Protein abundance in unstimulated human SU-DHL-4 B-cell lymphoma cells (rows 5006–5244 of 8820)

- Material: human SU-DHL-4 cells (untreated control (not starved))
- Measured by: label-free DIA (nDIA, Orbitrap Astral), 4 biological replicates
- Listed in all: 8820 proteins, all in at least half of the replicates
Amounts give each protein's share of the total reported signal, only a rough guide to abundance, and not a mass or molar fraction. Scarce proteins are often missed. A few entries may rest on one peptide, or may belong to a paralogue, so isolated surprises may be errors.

{"gene_name": "WDR37", "description": "WD repeat-containing protein 37", "share (ppm)": 16}
{"gene_name": "BECN1", "description": "Beclin-1", "share (ppm)": 16}
{"gene_name": "PIGS", "description": "GPI-anchor transamidase component PIGS", "share (ppm)": 16}
{"gene_name": "UBL7", "description": "Ubiquitin-like protein 7", "share (ppm)": 16}
{"gene_name": "LLGL1", "description": "Lethal(2) giant larvae protein homolog 1", "share (ppm)": 16}
{"gene_name": "SMCR8", "description": "Guanine nucleotide exchange protein SMCR8", "share (ppm)": 16}
{"gene_name": "NDUFAF6", "description": "NADH dehydrogenase (ubiquinone) complex I, assembly factor 6", "share (ppm)": 16}
{"gene_name": "HPS3", "description": "BLOC-2 complex member HPS3", "share (ppm)": 16}
{"gene_name": "FNDC3A", "description": "Fibronectin type-III domain-containing protein 3A", "share (ppm)": 16}
{"gene_name": "EHBP1", "description": "EH domain-binding protein 1", "share (ppm)": 16}
{"gene_name": "USP16", "description": "Ubiquitin carboxyl-terminal hydrolase 16", "share (ppm)": 16}
{"gene_name": "PCNT", "description": "Pericentrin", "share (ppm)": 16}
{"gene_name": "TUT4", "description": "Terminal uridylyltransferase 4", "share (ppm)": 16}
{"gene_name": "ANKRD27", "description": "Ankyrin repeat domain-containing protein 27", "share (ppm)": 16}
{"gene_name": "TIMM21", "description": "Mitochondrial import inner membrane translocase subunit Tim21", "share (ppm)": 16}
{"gene_name": "MCUR1", "description": "Mitochondrial calcium uniporter regulator 1", "share (ppm)": 16}
{"gene_name": "SPTY2D1", "description": "Protein SPT2 homolog", "share (ppm)": 16}
{"gene_name": "KIN", "description": "DNA/RNA-binding protein KIN17", "share (ppm)": 16}
{"gene_name": "CBLL1", "description": "E3 ubiquitin-protein ligase Hakai", "share (ppm)": 16}
{"gene_name": "CNNM3", "description": "Metal transporter CNNM3", "share (ppm)": 16}
{"gene_name": "MBD4", "description": "Methyl-CpG-binding domain protein 4", "share (ppm)": 16}
{"gene_name": "GRK6", "description": "G protein-coupled receptor kinase 6", "share (ppm)": 16}
{"gene_name": "CENPB", "description": "Major centromere autoantigen B", "share (ppm)": 16}
{"gene_name": "GAN", "description": "Gigaxonin", "share (ppm)": 16}
{"gene_name": "STK11IP", "description": "Serine/threonine-protein kinase 11-interacting protein", "share (ppm)": 16}
{"gene_name": "FARS2", "description": "Phenylalanine--tRNA ligase, mitochondrial", "share (ppm)": 16}
{"gene_name": "SCYL3", "description": "Protein-associating with the carboxyl-terminal domain of ezrin", "share (ppm)": 16}
{"gene_name": "KCMF1", "description": "E3 ubiquitin-protein ligase KCMF1", "share (ppm)": 16}
{"gene_name": "SPRYD7", "description": "SPRY domain-containing protein 7", "share (ppm)": 16}
{"gene_name": "ZC2HC1A", "description": "Zinc finger C2HC domain-containing protein 1A", "share (ppm)": 16}
{"gene_name": "KIDINS220", "description": "Kinase D-interacting substrate of 220 kDa", "share (ppm)": 16}
{"gene_name": "TSC1", "description": "Hamartin", "share (ppm)": 15}
{"gene_name": "POTEI", "description": "POTE ankyrin domain family member I", "share (ppm)": 15}
{"gene_name": "RNF169", "description": "E3 ubiquitin-protein ligase RNF169", "share (ppm)": 15}
{"gene_name": "ERLEC1", "description": "Endoplasmic reticulum lectin 1", "share (ppm)": 15}
{"gene_name": "COA7", "description": "Cytochrome c oxidase assembly factor 7", "share (ppm)": 15}
{"gene_name": "PANK1", "description": "Pantothenate kinase 1", "share (ppm)": 15}
{"gene_name": "NEK3", "description": "Serine/threonine-protein kinase Nek3", "share (ppm)": 15}
{"gene_name": "PRRC2B", "description": "Protein PRRC2B", "share (ppm)": 15}
{"gene_name": "GNG2", "description": "Guanine nucleotide-binding protein G(I)/G(S)/G(O) subunit gamma-2", "share (ppm)": 15}
{"gene_name": "UNC93B1", "description": "Protein unc-93 homolog B1", "share (ppm)": 15}
{"gene_name": "ERCC1", "description": "DNA excision repair protein ERCC-1", "share (ppm)": 15}
{"gene_name": "PGK2", "description": "Phosphoglycerate kinase 2", "share (ppm)": 15}
{"gene_name": "DYRK1A", "description": "Dual specificity tyrosine-phosphorylation-regulated kinase 1A", "share (ppm)": 15}
{"gene_name": "MTMR1", "description": "Phosphatidylinositol-3-phosphate phosphatase MTMR1", "share (ppm)": 15}
{"gene_name": "PIEZO1", "description": "Piezo-type mechanosensitive ion channel component 1", "share (ppm)": 15}
{"gene_name": "HIP1", "description": "Huntingtin-interacting protein 1", "share (ppm)": 15}
{"gene_name": "BIRC2", "description": "Baculoviral IAP repeat-containing protein 2", "share (ppm)": 15}
{"gene_name": "MAST3", "description": "Microtubule-associated serine/threonine-protein kinase 3", "share (ppm)": 15}
{"gene_name": "GLCCI1", "description": "Glucocorticoid-induced transcript 1 protein", "share (ppm)": 15}
{"gene_name": "ING1", "description": "Inhibitor of growth protein 1", "share (ppm)": 15}
{"gene_name": "SLC2A5", "description": "Solute carrier family 2, facilitated glucose transporter member 5", "share (ppm)": 15}
{"gene_name": "RFK", "description": "Riboflavin kinase", "share (ppm)": 15}
{"gene_name": "GLIPR2", "description": "Golgi-associated plant pathogenesis-related protein 1", "share (ppm)": 15}
{"gene_name": "ACAD8", "description": "Isobutyryl-CoA dehydrogenase, mitochondrial", "share (ppm)": 15}
{"gene_name": "GEMIN2", "description": "Gem-associated protein 2", "share (ppm)": 15}
{"gene_name": "UHRF2", "description": "E3 ubiquitin-protein ligase UHRF2", "share (ppm)": 15}
{"gene_name": "POLG", "description": "DNA polymerase subunit gamma-1", "share (ppm)": 15}
{"gene_name": "USP25", "description": "Ubiquitin carboxyl-terminal hydrolase 25", "share (ppm)": 15}
{"gene_name": "DOCK7", "description": "Dedicator of cytokinesis protein 7", "share (ppm)": 15}
{"gene_name": "ARL5B", "description": "ADP-ribosylation factor-like protein 5B", "share (ppm)": 15}
{"gene_name": "ZNF292", "description": "Zinc finger protein 292", "share (ppm)": 15}
{"gene_name": "NOA1", "description": "Nitric oxide-associated protein 1", "share (ppm)": 15}
{"gene_name": "PNPLA2", "description": "Patatin-like phospholipase domain-containing protein 2", "share (ppm)": 15}
{"gene_name": "CBLB", "description": "E3 ubiquitin-protein ligase CBL-B", "share (ppm)": 15}
{"gene_name": "SETD1A", "description": "Histone-lysine N-methyltransferase SETD1A", "share (ppm)": 15}
{"gene_name": "SFN", "description": "14-3-3 protein sigma", "share (ppm)": 15}
{"gene_name": "CCNB1", "description": "G2/mitotic-specific cyclin-B1", "share (ppm)": 15}
{"gene_name": "ZNHIT2", "description": "Zinc finger HIT domain-containing protein 2", "share (ppm)": 15}
{"gene_name": "EFR3A", "description": "Protein EFR3 homolog A", "share (ppm)": 15}
{"gene_name": "MRPL52", "description": "Large ribosomal subunit protein mL52", "share (ppm)": 15}
{"gene_name": "NUDT11", "description": "Diphosphoinositol polyphosphate phosphohydrolase 3-beta", "share (ppm)": 15}
{"gene_name": "CCDC91", "description": "Coiled-coil domain-containing protein 91", "share (ppm)": 15}
{"gene_name": "ISG20L2", "description": "Interferon-stimulated 20 kDa exonuclease-like 2", "share (ppm)": 15}
{"gene_name": "TATDN3", "description": "Deoxyribonuclease TATDN3", "share (ppm)": 15}
{"gene_name": "OAS1", "description": "2'-5'-oligoadenylate synthase 1", "share (ppm)": 15}
{"gene_name": "UQCC5", "description": "Ubiquinol-cytochrome c reductase complex assembly factor 5", "share (ppm)": 15}
{"gene_name": "OSBPL2", "description": "Oxysterol-binding protein-related protein 2", "share (ppm)": 15}
{"gene_name": "FAIM", "description": "Fas apoptotic inhibitory molecule 1", "share (ppm)": 15}
{"gene_name": "NKTR", "description": "NK-tumor recognition protein", "share (ppm)": 15}
{"gene_name": "ACADS", "description": "Short-chain specific acyl-CoA dehydrogenase, mitochondrial", "share (ppm)": 15}
{"gene_name": "AP4S1", "description": "AP-4 complex subunit sigma-1", "share (ppm)": 15}
{"gene_name": "CEP55", "description": "Centrosomal protein of 55 kDa", "share (ppm)": 15}
{"gene_name": "RICTOR", "description": "Rapamycin-insensitive companion of mTOR", "share (ppm)": 15}
{"gene_name": "DOLPP1", "description": "Dolichyldiphosphatase 1", "share (ppm)": 15}
{"gene_name": "TFEB", "description": "Transcription factor EB", "share (ppm)": 15}
{"gene_name": "SELENOO", "description": "Protein adenylyltransferase SelO, mitochondrial", "share (ppm)": 15}
{"gene_name": "ITGA3", "description": "Integrin alpha-3", "share (ppm)": 15}
{"gene_name": "TYK2", "description": "Non-receptor tyrosine-protein kinase TYK2", "share (ppm)": 15}
{"gene_name": "LIN9", "description": "Protein lin-9 homolog", "share (ppm)": 15}
{"gene_name": "ACOX1", "description": "Peroxisomal acyl-coenzyme A oxidase 1", "share (ppm)": 15}
{"gene_name": "DENND2D", "description": "DENN domain-containing protein 2D", "share (ppm)": 15}
{"gene_name": "FIGNL1", "description": "Fidgetin-like protein 1", "share (ppm)": 15}
{"gene_name": "SGF29", "description": "SAGA-associated factor 29", "share (ppm)": 15}
{"gene_name": "KIAA1191", "description": "Putative monooxygenase p33MONOX", "share (ppm)": 15}
{"gene_name": "EEF2K", "description": "Eukaryotic elongation factor 2 kinase", "share (ppm)": 15}
{"gene_name": "TCF7L2", "description": "Transcription factor 7-like 2", "share (ppm)": 15}
{"gene_name": "RBFOX2", "description": "RNA binding protein fox-1 homolog 2", "share (ppm)": 15}
{"gene_name": "PECAM1", "description": "Platelet endothelial cell adhesion molecule", "share (ppm)": 15}
{"gene_name": "OTUD4", "description": "OTU domain-containing protein 4", "share (ppm)": 15}
{"gene_name": "NEMP1", "description": "Nuclear envelope integral membrane protein 1", "share (ppm)": 15}
{"gene_name": "DPYD", "description": "Dihydropyrimidine dehydrogenase [NADP(+)]", "share (ppm)": 15}
{"gene_name": "ETNK1", "description": "Ethanolamine kinase 1", "share (ppm)": 15}
{"gene_name": "STOM", "description": "Stomatin", "share (ppm)": 15}
{"gene_name": "DENND4B", "description": "DENN domain-containing protein 4B", "share (ppm)": 15}
{"gene_name": "DCAF11", "description": "DDB1- and CUL4-associated factor 11", "share (ppm)": 15}
{"gene_name": "STS", "description": "Steryl-sulfatase", "share (ppm)": 15}
{"gene_name": "CDC42SE1", "description": "CDC42 small effector protein 1", "share (ppm)": 15}
{"gene_name": "TAF7", "description": "Transcription initiation factor TFIID subunit 7", "share (ppm)": 15}
{"gene_name": "Mgu", "description": "Uroporphyrinogen-III synthase", "share (ppm)": 15}
{"gene_name": "ZNF830", "description": "Zinc finger protein 830", "share (ppm)": 15}
{"gene_name": "COQ6", "description": "Ubiquinone biosynthesis monooxygenase COQ6, mitochondrial", "share (ppm)": 15}
{"gene_name": "RGN", "description": "Regucalcin", "share (ppm)": 15}
{"gene_name": "TUBA8", "description": "Tubulin alpha-8 chain", "share (ppm)": 15}
{"gene_name": "SIKE1", "description": "Suppressor of IKBKE 1", "share (ppm)": 15}
{"gene_name": "SNRPB", "description": "Small nuclear ribonucleoprotein-associated proteins B and B'", "share (ppm)": 15}
{"gene_name": "SPG11", "description": "Spatacsin", "share (ppm)": 15}
{"gene_name": "UEVLD", "description": "Ubiquitin-conjugating enzyme E2 variant 3", "share (ppm)": 15}
{"gene_name": "PCIF1", "description": "mRNA (2'-O-methyladenosine-N(6)-)-methyltransferase", "share (ppm)": 15}
{"gene_name": "HAUS1", "description": "HAUS augmin-like complex subunit 1", "share (ppm)": 15}
{"gene_name": "MRPL30", "description": "Large ribosomal subunit protein uL30m", "share (ppm)": 15}
{"gene_name": "GSN", "description": "Gelsolin", "share (ppm)": 15}
{"gene_name": "CC2D1B", "description": "Coiled-coil and C2 domain-containing protein 1B", "share (ppm)": 15}
{"gene_name": "DLGAP4", "description": "Disks large-associated protein 4", "share (ppm)": 15}
{"gene_name": "MADD", "description": "MAP kinase-activating death domain protein", "share (ppm)": 15}
{"gene_name": "NAA35", "description": "N-alpha-acetyltransferase 35, NatC auxiliary subunit", "share (ppm)": 15}
{"gene_name": "TMEM41B", "description": "Transmembrane protein 41B", "share (ppm)": 15}
{"gene_name": "SLC25A24", "description": "Mitochondrial adenyl nucleotide antiporter SLC25A24", "share (ppm)": 15}
{"gene_name": "ENOSF1", "description": "Mitochondrial enolase superfamily member 1", "share (ppm)": 15}
{"gene_name": "TBC1D2B", "description": "TBC1 domain family member 2B", "share (ppm)": 15}
{"gene_name": "CFAP46", "description": "Cilia- and flagella-associated protein 46", "share (ppm)": 15}
{"gene_name": "TRAPPC13", "description": "Trafficking protein particle complex subunit 13", "share (ppm)": 15}
{"gene_name": "GSDME", "description": "Gasdermin-E", "share (ppm)": 15}
{"gene_name": "SIPA1L1", "description": "Signal-induced proliferation-associated 1-like protein 1", "share (ppm)": 15}
{"gene_name": "BACH2", "description": "Transcription regulator protein BACH2", "share (ppm)": 15}
{"gene_name": "VPS26C", "description": "Vacuolar protein sorting-associated protein 26C", "share (ppm)": 15}
{"gene_name": "CUL7", "description": "Cullin-7", "share (ppm)": 15}
{"gene_name": "AP4B1", "description": "AP-4 complex subunit beta-1", "share (ppm)": 15}
{"gene_name": "OIP5", "description": "Protein Mis18-beta", "share (ppm)": 15}
{"gene_name": "CLCN5", "description": "H(+)/Cl(-) exchange transporter 5", "share (ppm)": 15}
{"gene_name": "CDK5RAP1", "description": "Mitochondrial tRNA methylthiotransferase CDK5RAP1", "share (ppm)": 15}
{"gene_name": "RAD17", "description": "Cell cycle checkpoint protein RAD17", "share (ppm)": 15}
{"gene_name": "NDUFB7", "description": "NADH dehydrogenase [ubiquinone] 1 beta subcomplex subunit 7", "share (ppm)": 15}
{"gene_name": "MORC3", "description": "MORC family CW-type zinc finger protein 3", "share (ppm)": 15}
{"gene_name": "UPRT", "description": "Uracil phosphoribosyltransferase homolog", "share (ppm)": 15}
{"gene_name": "RPS6KA5", "description": "Ribosomal protein S6 kinase alpha-5", "share (ppm)": 15}
{"gene_name": "METTL21A", "description": "Protein N-lysine methyltransferase METTL21A", "share (ppm)": 14}
{"gene_name": "CCNH", "description": "Cyclin-H", "share (ppm)": 14}
{"gene_name": "GEMIN8", "description": "Gem-associated protein 8", "share (ppm)": 14}
{"gene_name": "SENP1", "description": "Sentrin-specific protease 1", "share (ppm)": 14}
{"gene_name": "IQSEC2", "description": "IQ motif and SEC7 domain-containing protein 2", "share (ppm)": 14}
{"gene_name": "CCNY", "description": "Cyclin-Y", "share (ppm)": 14}
{"gene_name": "SAC3D1", "description": "SAC3 domain-containing protein 1", "share (ppm)": 14}
{"gene_name": "PTPN22", "description": "Tyrosine-protein phosphatase non-receptor type 22", "share (ppm)": 14}
{"gene_name": "TSEN15", "description": "tRNA-splicing endonuclease subunit Sen15", "share (ppm)": 14}
{"gene_name": "HDAC5", "description": "Histone deacetylase 5", "share (ppm)": 14}
{"gene_name": "GPX3", "description": "Glutathione peroxidase 3", "share (ppm)": 14}
{"gene_name": "DHRS7B", "description": "Dehydrogenase/reductase SDR family member 7B", "share (ppm)": 14}
{"gene_name": "ARL15", "description": "ADP-ribosylation factor-like protein 15", "share (ppm)": 14}
{"gene_name": "TAPT1", "description": "Transmembrane anterior posterior transformation protein 1 homolog", "share (ppm)": 14}
{"gene_name": "KNL1", "description": "Outer kinetochore KNL1 complex subunit KNL1", "share (ppm)": 14}
{"gene_name": "CRYBG3", "description": "Very large A-kinase anchor protein", "share (ppm)": 14}
{"gene_name": "SIK3", "description": "Serine/threonine-protein kinase SIK3", "share (ppm)": 14}
{"gene_name": "MON1B", "description": "Vacuolar fusion protein MON1 homolog B", "share (ppm)": 14}
{"gene_name": "HAUS2", "description": "HAUS augmin-like complex subunit 2", "share (ppm)": 14}
{"gene_name": "TNRC6B", "description": "Trinucleotide repeat-containing gene 6B protein", "share (ppm)": 14}
{"gene_name": "NLRX1", "description": "NLR family member X1", "share (ppm)": 14}
{"gene_name": "RALGAPB", "description": "Ral GTPase-activating protein subunit beta", "share (ppm)": 14}
{"gene_name": "GNA11", "description": "Guanine nucleotide-binding protein subunit alpha-11", "share (ppm)": 14}
{"gene_name": "RNF25", "description": "E3 ubiquitin-protein ligase RNF25", "share (ppm)": 14}
{"gene_name": "YIPF6", "description": "Protein YIPF6", "share (ppm)": 14}
{"gene_name": "PITX2", "description": "Pituitary homeobox 2", "share (ppm)": 14}
{"gene_name": "EAF1", "description": "ELL-associated factor 1", "share (ppm)": 14}
{"gene_name": "CCDC127", "description": "Coiled-coil domain-containing protein 127", "share (ppm)": 14}
{"gene_name": "FIG4", "description": "Polyphosphoinositide phosphatase", "share (ppm)": 14}
{"gene_name": "COPRS", "description": "Coordinator of PRMT5 and differentiation stimulator", "share (ppm)": 14}
{"gene_name": "CFHR1", "description": "Complement factor H-related protein 1", "share (ppm)": 14}
{"gene_name": "PAPOLG", "description": "Poly(A) polymerase gamma", "share (ppm)": 14}
{"gene_name": "RAB30", "description": "Ras-related protein Rab-30", "share (ppm)": 14}
{"gene_name": "ANK3", "description": "Ankyrin-3", "share (ppm)": 14}
{"gene_name": "ABAT", "description": "4-aminobutyrate aminotransferase, mitochondrial", "share (ppm)": 14}
{"gene_name": "SH2D3C", "description": "SH2 domain-containing protein 3C", "share (ppm)": 14}
{"gene_name": "CHCHD1", "description": "Small ribosomal subunit protein mS37", "share (ppm)": 14}
{"gene_name": "SNUPN", "description": "Snurportin-1", "share (ppm)": 14}
{"gene_name": "NSUN6", "description": "tRNA (cytosine(72)-C(5))-methyltransferase NSUN6", "share (ppm)": 14}
{"gene_name": "YBEY", "description": "Endoribonuclease YbeY", "share (ppm)": 14}
{"gene_name": "PARS2", "description": "Probable proline--tRNA ligase, mitochondrial", "share (ppm)": 14}
{"gene_name": "TRAF6", "description": "TNF receptor-associated factor 6", "share (ppm)": 14}
{"gene_name": "OMA1", "description": "Metalloendopeptidase OMA1, mitochondrial", "share (ppm)": 14}
{"gene_name": "COX11", "description": "Cytochrome c oxidase assembly protein COX11, mitochondrial", "share (ppm)": 14}
{"gene_name": "BCL2L12", "description": "Bcl-2-like protein 12", "share (ppm)": 14}
{"gene_name": "SP3", "description": "Transcription factor Sp3", "share (ppm)": 14}
{"gene_name": "OPA3", "description": "Optic atrophy 3 protein", "share (ppm)": 14}
{"gene_name": "CLN5", "description": "Bis(monoacylglycero)phosphate synthase CLN5", "share (ppm)": 14}
{"gene_name": "WIPF2", "description": "WAS/WASL-interacting protein family member 2", "share (ppm)": 14}
{"gene_name": "SHCBP1", "description": "SHC SH2 domain-binding protein 1", "share (ppm)": 14}
{"gene_name": "SNTB1", "description": "Beta-1-syntrophin", "share (ppm)": 14}
{"gene_name": "ATP8A1", "description": "Phospholipid-transporting ATPase IA", "share (ppm)": 14}
{"gene_name": "SLC12A9", "description": "Solute carrier family 12 member 9", "share (ppm)": 14}
{"gene_name": "LRIF1", "description": "Ligand-dependent nuclear receptor-interacting factor 1", "share (ppm)": 14}
{"gene_name": "CCDC137", "description": "Coiled-coil domain-containing protein 137", "share (ppm)": 14}
{"gene_name": "MCRS1", "description": "Microspherule protein 1", "share (ppm)": 14}
{"gene_name": "CKAP2L", "description": "Cytoskeleton-associated protein 2-like", "share (ppm)": 14}
{"gene_name": "RNF123", "description": "E3 ubiquitin-protein ligase RNF123", "share (ppm)": 14}
{"gene_name": "SLC66A3", "description": "Solute carrier family 66 member 3", "share (ppm)": 14}
{"gene_name": "NKAP", "description": "NF-kappa-B-activating protein", "share (ppm)": 14}
{"gene_name": "RPAP1", "description": "RNA polymerase II-associated protein 1", "share (ppm)": 14}
{"gene_name": "FBXW11", "description": "F-box/WD repeat-containing protein 11", "share (ppm)": 14}
{"gene_name": "CNOT6L", "description": "CCR4-NOT transcription complex subunit 6-like", "share (ppm)": 14}
{"gene_name": "ZNF800", "description": "Zinc finger protein 800", "share (ppm)": 14}
{"gene_name": "HDDC3", "description": "Guanosine-3',5'-bis(diphosphate) 3'-pyrophosphohydrolase MESH1", "share (ppm)": 14}
{"gene_name": "GSTM2", "description": "Glutathione S-transferase Mu 2", "share (ppm)": 14}
{"gene_name": "ZCCHC9", "description": "Zinc finger CCHC domain-containing protein 9", "share (ppm)": 14}
{"gene_name": "ASPH", "description": "Aspartyl/asparaginyl beta-hydroxylase", "share (ppm)": 14}
{"gene_name": "CENPU", "description": "Centromere protein U", "share (ppm)": 14}
{"gene_name": "THAP11", "description": "THAP domain-containing protein 11", "share (ppm)": 14}
{"gene_name": "SPAG1", "description": "Sperm-associated antigen 1", "share (ppm)": 14}
{"gene_name": "RHBDD2", "description": "Rhomboid domain-containing protein 2", "share (ppm)": 14}
{"gene_name": "CCDC97", "description": "Coiled-coil domain-containing protein 97", "share (ppm)": 14}
{"gene_name": "KMO", "description": "Kynurenine 3-monooxygenase", "share (ppm)": 14}
{"gene_name": "AP4E1", "description": "AP-4 complex subunit epsilon-1", "share (ppm)": 14}
{"gene_name": "PLGRKT", "description": "Plasminogen receptor (KT)", "share (ppm)": 14}
{"gene_name": "PLEKHM2", "description": "Pleckstrin homology domain-containing family M member 2", "share (ppm)": 14}
{"gene_name": "SEMA4A", "description": "Semaphorin-4A", "share (ppm)": 14}
{"gene_name": "TOR3A", "description": "Torsin-3A", "share (ppm)": 14}
{"gene_name": "CAMSAP3", "description": "Calmodulin-regulated spectrin-associated protein 3", "share (ppm)": 14}
{"gene_name": "POLR3K", "description": "DNA-directed RNA polymerase III subunit RPC10", "share (ppm)": 14}
{"gene_name": "AAR2", "description": "Protein AAR2 homolog", "share (ppm)": 14}
{"gene_name": "KIF3B", "description": "Kinesin-like protein KIF3B", "share (ppm)": 14}
{"gene_name": "POU2AF1", "description": "POU domain class 2-associating factor 1", "share (ppm)": 14}
{"gene_name": "WDR45B", "description": "WD repeat domain phosphoinositide-interacting protein 3", "share (ppm)": 14}
{"gene_name": "MAP2K7", "description": "Dual specificity mitogen-activated protein kinase kinase 7", "share (ppm)": 14}
{"gene_name": "VARS2", "description": "Valine--tRNA ligase, mitochondrial", "share (ppm)": 14}
{"gene_name": "LGALS9", "description": "Galectin-9", "share (ppm)": 14}
{"gene_name": "SLC25A32", "description": "Solute carrier family 25 member 32", "share (ppm)": 14}
{"gene_name": "TBC1D10A", "description": "TBC1 domain family member 10A", "share (ppm)": 14}
{"gene_name": "CRADD", "description": "Death domain-containing protein CRADD", "share (ppm)": 14}
{"gene_name": "TREX1", "description": "Three-prime repair exonuclease 1", "share (ppm)": 14}
{"gene_name": "BCAR1", "description": "Breast cancer anti-estrogen resistance protein 1", "share (ppm)": 14}